# Chaetomium thermophilum CTHT_0044990 (Large ribosomal subunit protein mL50) [G0S991]

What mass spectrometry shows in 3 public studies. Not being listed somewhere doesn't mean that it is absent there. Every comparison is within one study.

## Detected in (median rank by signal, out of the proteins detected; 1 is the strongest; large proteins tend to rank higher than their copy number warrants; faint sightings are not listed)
- mycelium; #380 of 3700 (1 study)
- cultured cells; #1300 of 5000 (1 study)

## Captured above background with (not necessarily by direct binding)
- SND3-TwinStrep/CCDC47-FLAG pull-down vs wild-type control pull-down, both in the ribosome-pellet fraction, in ribosome-pellet fraction of anti-FLAG pull-downs from Chaetomium thermophilum membranes: 2.3-fold (n=4)